== Equus caballus RAB6B (RAB6B, member RAS oncogene family) ==

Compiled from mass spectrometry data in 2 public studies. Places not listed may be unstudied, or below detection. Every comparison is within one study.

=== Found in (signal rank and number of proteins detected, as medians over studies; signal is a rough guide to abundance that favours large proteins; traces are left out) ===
• common digital extensor tendon [no. 450 of 3800 (1 study)]
• deep digital flexor tendon [no. 460 of 3900 (1 study)]
• superficial digital flexor tendon [no. 510 of 4600 (1 study)]
• articular cartilage [no. 520 of 3000 (1 study)]